## PP_3292 Uncharacterized protein, Pseudomonas putida [Q88HR1]

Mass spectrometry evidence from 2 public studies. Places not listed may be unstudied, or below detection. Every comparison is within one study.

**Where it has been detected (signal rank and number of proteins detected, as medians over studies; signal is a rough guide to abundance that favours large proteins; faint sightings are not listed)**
cultured cells — rank 1700 of 3700 (1 study)

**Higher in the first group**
24 h vs 8 h in tubes [Pseudomonas putida KT2440 engineered strain 2595]: quantified only in tube 24 h (n=3)
48 h vs 8 h in tubes [Pseudomonas putida KT2440 engineered strain 2595]: quantified only in tube 48 h (n=3)